# Drosophila melanogaster Rbbp5 Retinoblastoma-binding protein 5 homolog

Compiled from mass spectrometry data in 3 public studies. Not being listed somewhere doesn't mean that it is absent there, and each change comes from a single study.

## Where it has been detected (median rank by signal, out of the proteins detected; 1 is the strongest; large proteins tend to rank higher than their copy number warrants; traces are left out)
- head; rank 2100 of 5300 (1 study)
- prepupa; rank 4800 of 6900 (1 study)

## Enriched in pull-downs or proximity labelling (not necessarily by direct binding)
- hangover-GFP anti-GFP IP vs untagged control anti-GFP IP, in nuclear extracts of Drosophila S2 cells: quantified only in hangover-GFP IP (n=3)